## SDC2 (Syndecan), Cavia porcellus [A0A286Y314]

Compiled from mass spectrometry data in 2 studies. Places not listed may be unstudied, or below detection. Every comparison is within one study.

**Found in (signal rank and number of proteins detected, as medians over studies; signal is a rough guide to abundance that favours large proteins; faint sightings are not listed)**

• sclera | rank 1400 of 6100 (1 study)
• choroid | rank 1600 of 6700 (1 study)

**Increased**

• aortic constriction plus isoproterenol heart failure vs sham control [left ventricle free wall of guinea pig hearts]: 1.4-fold (n=4)